== lpxC (Multifunctional fusion protein), Akkermansia muciniphila ==

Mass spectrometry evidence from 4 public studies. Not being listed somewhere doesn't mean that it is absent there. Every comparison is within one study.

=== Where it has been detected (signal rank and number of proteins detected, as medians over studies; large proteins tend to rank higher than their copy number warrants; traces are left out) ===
cultured cells  #110 of 950 (2 studies, 93 to 130)
feces (Mus musculus with Bacteroides caecimuris with Akkermansia muciniphila)  #1600 of 3900 (1 study)

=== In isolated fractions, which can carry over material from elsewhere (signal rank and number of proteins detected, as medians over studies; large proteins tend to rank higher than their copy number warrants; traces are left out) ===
cultured cells, extracellular vesicles  #120 of 1200 (1 study)
cultured cells, EV-free supernatant  #230 of 1000 (1 study)

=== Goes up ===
added Akkermansia muciniphila vs Bacteroides caecimuris alone, in control mice, in feces of gnotobiotic mice colonized with Bacteroides caecimuris: quantified only in wild type, +Akkermansia (n=6)
added Akkermansia muciniphila vs Bacteroides caecimuris alone, in Hsp60-deleted mice, in feces of gnotobiotic mice colonized with Bacteroides caecimuris: quantified only in Hsp60 deletion, +Akkermansia (n=6)